== Proteins of Cedrela fissilis in vitro shoots grown under a fluorescent lamp (rows 1–202 of 607) ==

Cedrela fissilis is a tropical tree of the mahogany family. Shoots were regenerated from cotyledonary nodal segments on MS medium containing the cytokinin 6-benzyladenine, which promotes shoot formation, and were grown under a conventional fluorescent lamp. Proteins were identified against a protein database predicted from a de novo assembled transcriptome of the species, so names come from sequence similarity to proteins of other plants.

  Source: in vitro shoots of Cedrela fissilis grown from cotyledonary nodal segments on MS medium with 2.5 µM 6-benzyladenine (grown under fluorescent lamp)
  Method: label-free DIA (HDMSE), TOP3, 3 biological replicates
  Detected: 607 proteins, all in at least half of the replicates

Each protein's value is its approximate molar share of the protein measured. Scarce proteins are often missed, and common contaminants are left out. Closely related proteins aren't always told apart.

  Ce_fissilis.018684.1, Ribulose bisphosphate carboxylase/oxygenase activase 1, chloroplastic	1.6%
  Ce_fissilis.002071.1, Perakine reductase	1.5%
  Ce_fissilis.005614.1, Oxygen-evolving enhancer protein 1, chloroplastic	1.4%
  Ce_fissilis.016967.1, Beta carbonic anhydrase 1, chloroplastic	1.1%
  Ce_fissilis.000411.1, Ribulose bisphosphate carboxylase small chain, chloroplastic	1%
  Ce_fissilis.004609.1, Oxygen-evolving enhancer protein 2, chloroplastic	1%
  Ce_fissilis.015704.1, Chlorophyll a-b binding protein 21, chloroplastic	0.91%
  Ce_fissilis.004767.2, Major allergen pru av 1	0.9%
  Ce_fissilis.014428.1, Actin-7	0.86%
  Ce_fissilis.011041.1, Atp synthase subunit beta, chloroplastic	0.83%
  Ce_fissilis.017820.1, Adenosylhomocysteinase 1	0.8%
  Ce_fissilis.016865.1, Atp synthase subunit beta, mitochondrial	0.74%
  Ce_fissilis.005337.1, Transketolase-2, chloroplastic	0.73%
  Ce_fissilis.016012.1, Glyceraldehyde-3-phosphate dehydrogenase, cytosolic	0.69%
  Ce_fissilis.013782.1, Epidermis-specific secreted glycoprotein ep1	0.69%
  Ce_fissilis.009318.1, Auxin-binding protein abp19a	0.68%
  Ce_fissilis.007229.1, Phosphoglycerate kinase 2, chloroplastic	0.68%
  Ce_fissilis.013635.2, Gamma-glutamyltranspeptidase 1	0.66%
  Ce_fissilis.009977.1, Glyceraldehyde-3-phosphate dehydrogenase a, chloroplastic	0.62%
  Ce_fissilis.010608.1, 2-cys peroxiredoxin bas1-like, chloroplastic	0.61%
  Ce_fissilis.007079.1, Fructose-bisphosphate aldolase 2, chloroplastic	0.6%
  Ce_fissilis.018593.1	0.6%
  Ce_fissilis.009802.1, Chlorophyll a-b binding protein 151, chloroplastic	0.58%
  Ce_fissilis.011648.1, Glyceraldehyde-3-phosphate dehydrogenase, cytosolic	0.58%
  Ce_fissilis.000704.1, Photosystem ii 22 kda protein, chloroplastic	0.57%
  Ce_fissilis.016597.2, Probable l-gulonolactone oxidase 6	0.55%
  Ce_fissilis.015536.1, Malate dehydrogenase, mitochondrial	0.55%
  Ce_fissilis.003786.1, Major allergen pru ar 1	0.54%
  Ce_fissilis.018837.2, Peptidyl-prolyl cis-trans isomerase	0.54%
  Ce_fissilis.010974.1, 20 kda chaperonin, chloroplastic	0.52%
  Ce_fissilis.012880.1, Nucleoside diphosphate kinase 1	0.51%
  Ce_fissilis.015772.1, Peroxiredoxin-2e, chloroplastic	0.5%
  Ce_fissilis.007257.1, Alpha carbonic anhydrase 7-like	0.5%
  Ce_fissilis.014854.1, Enolase	0.49%
  Ce_fissilis.002047.1, Probable nucleoredoxin 1	0.49%
  Ce_fissilis.006082.1, Tubulin alpha-3 chain	0.48%
  Ce_fissilis.001833.1, Chaperonin 60 subunit beta 1, chloroplastic	0.48%
  Ce_fissilis.014515.1, Atp synthase subunit alpha, mitochondrial	0.48%
  Ce_fissilis.008156.1, Glutamine synthetase leaf isozyme, chloroplastic	0.46%
  Ce_fissilis.016050.2, Glycine cleavage system h protein, mitochondrial	0.46%
  Ce_fissilis.015095.1, Peroxidase 15	0.44%
  Ce_fissilis.011648.2, Glyceraldehyde-3-phosphate dehydrogenase gapc1, cytosolic	0.44%
  Ce_fissilis.009112.1, Malate dehydrogenase	0.44%
  Ce_fissilis.006118.1, Photosystem ii cp43 reaction center protein	0.44%
  Ce_fissilis.001288.2, Photosystem ii cp47 reaction center protein	0.44%
  Ce_fissilis.011301.1, Chlorophyll a-b binding protein cp26, chloroplastic	0.43%
  Ce_fissilis.002854.1, Thaumatin-like protein	0.43%
  Ce_fissilis.015546.1, Calreticulin	0.42%
  Ce_fissilis.018761.1, Aspartate--trna ligase 2, cytoplasmic	0.42%
  Ce_fissilis.006085.3, Tubulin alpha chain	0.42%
  Ce_fissilis.013657.1, Ferredoxin--nadp reductase, leaf isozyme, chloroplastic	0.42%
  Ce_fissilis.015876.2, Legumin b	0.41%
  Ce_fissilis.017763.1, L-ascorbate peroxidase, cytosolic	0.41%
  Ce_fissilis.015248.1, Chlorophyll a-b binding protein cp29.2, chloroplastic	0.41%
  Ce_fissilis.014996.1, Tubulin beta-1 chain	0.4%
  Ce_fissilis.001259.1, Elongation factor tu, chloroplastic	0.4%
  Ce_fissilis.007320.1, Catalase isozyme 3	0.39%
  Ce_fissilis.015714.1, Peroxisomal (s)-2-hydroxy-acid oxidase	0.39%
  Ce_fissilis.001324.1, Probable phospholipid hydroperoxide glutathione peroxidase	0.38%
  Ce_fissilis.013557.1, Fructose-bisphosphate aldolase 6, cytosolic	0.38%
  Ce_fissilis.002774.1, Phosphoribulokinase, chloroplastic	0.38%
  Ce_fissilis.017563.2, Elongation factor 2	0.38%
  Ce_fissilis.015459.1, Oxygen-evolving enhancer protein 3-2, chloroplastic	0.37%
  Ce_fissilis.006734.1, 31 kda ribonucleoprotein, chloroplastic	0.36%
  Ce_fissilis.017003.1, Glucan endo-1,3-beta-glucosidase	0.36%
  Ce_fissilis.014222.2, Stromal 70 kda heat shock-related protein, chloroplastic	0.36%
  Ce_fissilis.008984.1, Triosephosphate isomerase, cytosolic	0.36%
  Ce_fissilis.001903.1, 5-methyltetrahydropteroyltriglutamate--homocysteine methyltransferase 1	0.35%
  Ce_fissilis.015141.1, Plastid-lipid-associated protein, chloroplastic	0.35%
  Ce_fissilis.001212.2, 14 kda proline-rich protein dc2.15-like	0.35%
  Ce_fissilis.001741.1, Probable cysteine protease rd21b	0.34%
  Ce_fissilis.007253.1, Rubisco large subunit-binding protein subunit alpha, chloroplastic	0.34%
  Ce_fissilis.017944.1, Alpha-xylosidase 1	0.34%
  Ce_fissilis.010839.1, Superoxide dismutase [cu-zn], chloroplastic	0.33%
  Ce_fissilis.017894.3, Nodulin-related protein 1	0.33%
  Ce_fissilis.018513.1, Ribulose bisphosphate carboxylase/oxygenase activase 1, chloroplastic	0.33%
  Ce_fissilis.001215.1, Leucine-rich repeat protein 1	0.33%
  Ce_fissilis.011946.2, Acidic endochitinase	0.33%
  Ce_fissilis.004434.1, Thioredoxin h-type	0.33%
  Ce_fissilis.010810.1, Auxin-binding protein abp20	0.33%
  Ce_fissilis.004249.1, Reactive intermediate deaminase a, chloroplastic	0.32%
  Ce_fissilis.007577.1, Glycine dehydrogenase (decarboxylating), mitochondrial	0.32%
  Ce_fissilis.002280.1, Formate dehydrogenase, mitochondrial	0.32%
  Ce_fissilis.010564.1, V-type proton atpase subunit b 2	0.32%
  Ce_fissilis.003787.1, Major allergen pru av 1	0.31%
  Ce_fissilis.008983.1, Triosephosphate isomerase, cytosolic	0.31%
  Ce_fissilis.005206.1, Membrane steroid-binding protein 1	0.31%
  Ce_fissilis.003105.1, Chlorophyll a-b binding protein cp24 10a, chloroplastic	0.31%
  Ce_fissilis.018166.1, Cbs domain-containing protein cbsx3, mitochondrial-like	0.3%
  Ce_fissilis.005132.1, Triosephosphate isomerase, chloroplastic	0.3%
  Ce_fissilis.006593.1	0.3%
  Ce_fissilis.005796.1, Uncharacterized protein at2g37660, chloroplastic	0.3%
  Ce_fissilis.018055.1, Pectinesterase 3	0.29%
  Ce_fissilis.018295.1, Allene oxide cyclase, chloroplastic	0.29%
  Ce_fissilis.004298.1, (+)-neomenthol dehydrogenase	0.29%
  Ce_fissilis.016667.1, Phosphoglycerate kinase, cytosolic	0.28%
  Ce_fissilis.018575.1, Aldehyde dehydrogenase family 2 member b4, mitochondrial	0.28%
  Ce_fissilis.011699.1, V-type proton atpase catalytic subunit a	0.28%
  Ce_fissilis.013185.2, Heat shock cognate 70 kda protein	0.28%
  Ce_fissilis.006726.1, Ribulose-phosphate 3-epimerase, chloroplastic	0.27%
  Ce_fissilis.003800.3, Photosystem i reaction center subunit iii, chloroplastic	0.27%
  Ce_fissilis.016593.1, Patellin-3-like	0.27%
  Ce_fissilis.016025.1	0.27%
  Ce_fissilis.013698.1, Peptidyl-prolyl cis-trans isomerase cyp20-3, chloroplastic	0.27%
  Ce_fissilis.014748.1, Adp-ribosylation factor 2	0.27%
  Ce_fissilis.009289.1, Elongation factor 1-alpha	0.27%
  Ce_fissilis.014799.1, Actin-3	0.26%
  Ce_fissilis.006144.1, Fasciclin-like arabinogalactan protein 1	0.26%
  Ce_fissilis.013330.1, Aconitate hydratase, cytoplasmic	0.26%
  Ce_fissilis.015082.1, L-ascorbate oxidase homolog	0.25%
  Ce_fissilis.005955.1, Adp,atp carrier protein 1, mitochondrial	0.25%
  Ce_fissilis.013185.1, Heat shock cognate 70 kda protein	0.25%
  Ce_fissilis.017401.1, Tubulin beta chain-like	0.25%
  Ce_fissilis.009300.1, Mitochondrial outer membrane protein porin of 34 kda	0.25%
  Ce_fissilis.004527.1, Monodehydroascorbate reductase	0.25%
  Ce_fissilis.015062.2, Hypersensitive-induced response protein 2	0.25%
  Ce_fissilis.012685.1, Protein disulfide-isomerase	0.25%
  Ce_fissilis.005977.1, 2,3-dimethylmalate lyase isoform x1	0.24%
  Ce_fissilis.017575.1, Protein yls3	0.24%
  Ce_fissilis.017405.2, Peroxidase 12	0.24%
  Ce_fissilis.015021.1, Glycine-rich rna-binding protein 3, mitochondrial	0.24%
  Ce_fissilis.017423.1, Cytochrome b559 subunit alpha	0.24%
  Ce_fissilis.003226.1, Ketol-acid reductoisomerase, chloroplastic	0.24%
  Ce_fissilis.015325.2, Mlp-like protein 31	0.24%
  Ce_fissilis.007537.1, Sedoheptulose-1,7-bisphosphatase, chloroplastic	0.24%
  Ce_fissilis.012598.1, 2-methylene-furan-3-one reductase-like	0.24%
  Ce_fissilis.002927.1, Calmodulin-related protein	0.24%
  Ce_fissilis.018219.3, 2-alkenal reductase (nadp(+)-dependent)-like	0.23%
  Ce_fissilis.012710.1, Peroxiredoxin-2	0.23%
  Ce_fissilis.011028.1, Aminomethyltransferase, mitochondrial	0.23%
  Ce_fissilis.014356.1, Translationally-controlled tumor protein homolog	0.23%
  Ce_fissilis.000008.2, Chlorophyll a-b binding protein 8, chloroplastic	0.23%
  Ce_fissilis.000738.1, Plasma membrane-associated cation-binding protein 1	0.23%
  Ce_fissilis.013196.1, Miraculin-like protein 2	0.23%
  Ce_fissilis.016050.1, Glycine cleavage system h protein, mitochondrial	0.23%
  Ce_fissilis.007536.1, Heat shock 70 kda protein, mitochondrial	0.22%
  Ce_fissilis.013669.1, Zeaxanthin epoxidase, chloroplastic	0.22%
  Ce_fissilis.000097.3, Polyubiquitin	0.22%
  Ce_fissilis.000974.1, Chlorophyll a-b binding protein 13, chloroplastic	0.22%
  Ce_fissilis.002464.1, Nascent polypeptide-associated complex subunit alpha-like protein 1	0.22%
  Ce_fissilis.015424.1, Cytochrome b6-f complex iron-sulfur subunit, chloroplastic	0.22%
  Ce_fissilis.014972.1, Malate dehydrogenase, glyoxysomal	0.22%
  Ce_fissilis.009699.1, Chaperonin cpn60-2, mitochondrial	0.21%
  Ce_fissilis.001790.1, Photosystem i reaction center subunit ii, chloroplastic-like	0.21%
  Ce_fissilis.013135.1, Nadp-dependent malic enzyme	0.21%
  Ce_fissilis.016305.1, Putative lactoylglutathione lyase	0.21%
  Ce_fissilis.002293.1, Peroxiredoxin-2f, mitochondrial	0.21%
  Ce_fissilis.013244.1, Dihydrolipoyl dehydrogenase 1, mitochondrial	0.2%
  Ce_fissilis.014335.1, Ubiquitin-conjugating enzyme e2-17 kda	0.2%
  Ce_fissilis.013019.1, Protein of unknown function, duf642	0.2%
  Ce_fissilis.011024.1, Succinate dehydrogenase [ubiquinone] flavoprotein subunit 1, mitochondrial	0.2%
  Ce_fissilis.013568.1, Alpha-glucosidase	0.2%
  Ce_fissilis.000574.1, Pathogenesis-related protein pr-4-like	0.2%
  Ce_fissilis.009261.1, Cysteine synthase	0.19%
  Ce_fissilis.015764.1, Duf538 domain-containing protein	0.19%
  Ce_fissilis.000008.1, Chlorophyll a-b binding protein 3, chloroplastic	0.19%
  Ce_fissilis.011754.1, Pyruvate kinase 1, cytosolic	0.19%
  Ce_fissilis.013936.1, Luminal-binding protein 5	0.19%
  Ce_fissilis.000562.1, Eukaryotic translation initiation factor 5a	0.19%
  Ce_fissilis.005415.1, Glycerophosphodiester phosphodiesterase gdpdl3	0.19%
  Ce_fissilis.007285.1, Peroxiredoxin q, chloroplastic	0.19%
  Ce_fissilis.010887.1, Aspartyl protease family protein at5g10770	0.19%
  Ce_fissilis.015325.1, Mlp-like protein 31	0.19%
  Ce_fissilis.009611.1, Probable alpha-mannosidase at5g13980 isoform x1	0.19%
  Ce_fissilis.004456.1, Universal stress protein phos32	0.18%
  Ce_fissilis.012275.1, Probable aquaporin pip1-2	0.18%
  Ce_fissilis.005797.1, Uncharacterized protein at2g37660, chloroplastic	0.18%
  Ce_fissilis.017405.1, Peroxidase 12	0.18%
  Ce_fissilis.018880.1, Nectarin-1	0.18%, seen in 2 of 3
  Ce_fissilis.007567.1, Heat shock 70 kda protein 15	0.18%
  Ce_fissilis.002416.1, Alcohol dehydrogenase class-3	0.18%
  Ce_fissilis.008921.1, Desiccation-related protein at2g46140	0.17%
  Ce_fissilis.019038.1, Peroxidase 4	0.17%
  Ce_fissilis.002030.1, Gtp-binding nuclear protein ran-3	0.17%
  Ce_fissilis.001535.1, Cold shock domain-containing protein 4	0.17%
  Ce_fissilis.009947.2, Probable nad(p)h dehydrogenase (quinone) fqr1-like 1	0.17%
  Ce_fissilis.016683.1, Aspartyl protease aed3	0.17%
  Ce_fissilis.006234.1, Heat shock protein 90-5, chloroplastic	0.17%
  Ce_fissilis.017536.1, Protein dj-1 homolog d	0.17%
  Ce_fissilis.005917.1, Epidermis-specific secreted glycoprotein ep1	0.17%
  Ce_fissilis.007245.1, Enoyl-[acyl-carrier-protein] reductase [nadh], chloroplastic	0.17%
  Ce_fissilis.009200.1, Phosphoglucomutase, cytoplasmic	0.17%
  Ce_fissilis.008404.1, Glutamine synthetase cytosolic isozyme 2	0.17%
  Ce_fissilis.018100.2, Basic 7s globulin	0.17%
  Ce_fissilis.009290.1, Elongation factor 1-alpha	0.17%
  Ce_fissilis.018888.1, Thioredoxin m4, chloroplastic	0.17%
  Ce_fissilis.013030.1, Endochitinase ep3-like	0.17%
  Ce_fissilis.007829.1, Plastid-lipid-associated protein 6, chloroplastic	0.16%
  Ce_fissilis.011671.2, Profilin-4	0.16%
  Ce_fissilis.006334.1, Mlp-like protein 423	0.16%
  Ce_fissilis.016174.1, 3-oxoacyl-[acyl-carrier-protein] synthase i, chloroplastic	0.16%
  Ce_fissilis.016136.1, Pyruvate dehydrogenase e1 component subunit beta-1, mitochondrial	0.16%
  Ce_fissilis.013983.1, Elongation factor 1-beta 1	0.16%
  Ce_fissilis.012697.1, Heat shock cognate 70 kda protein 2	0.16%
  Ce_fissilis.015325.3, MLP-like protein 31	0.16%
  Ce_fissilis.001841.2, Beta-hexosaminidase 2	0.15%
  Ce_fissilis.017624.1, Calnexin homolog 1	0.15%
  Ce_fissilis.014316.1	0.15%
  Ce_fissilis.004732.1, Aldehyde dehydrogenase family 2 member b7, mitochondrial	0.14%
  Ce_fissilis.010272.1, Translationally-controlled tumor protein homolog	0.14%
  Ce_fissilis.011070.2, Rna-binding protein cp29b, chloroplastic	0.14%
  Ce_fissilis.016375.2, Glycine-rich rna-binding protein-like	0.14%

Chloroplast photosynthetic machinery dominates the top of the list: Rubisco activase, oxygen-evolving enhancer proteins 1 and 2, chloroplastic beta carbonic anhydrase, the Rubisco small subunit and chlorophyll a-b binding proteins, as expected for green shoot tissue. Names such as perakine reductase or major allergen Pru av 1 are homology-based labels carried over from other species; the latter marks a PR-10 (Bet v 1-family) protein.